TG 18:0_16:1_18:2

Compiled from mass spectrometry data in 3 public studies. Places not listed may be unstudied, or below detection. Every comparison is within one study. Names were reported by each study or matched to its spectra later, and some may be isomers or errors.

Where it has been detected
- bone (Homo sapiens) [1 study]
- blood plasma (Homo sapiens) [1 study]
- lung (Mus musculus) [1 study]
- lung (Mus musculus with Mycobacterium tuberculosis) [1 study]

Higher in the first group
- diabetic kidney disease vs healthy control [blood plasma of adult human donors]: 1.6x (n=15)

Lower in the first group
- 12 weeks after Mycobacterium tuberculosis infection vs uninfected [lung of adult female BALB/c mice]: 2.6x (n=5)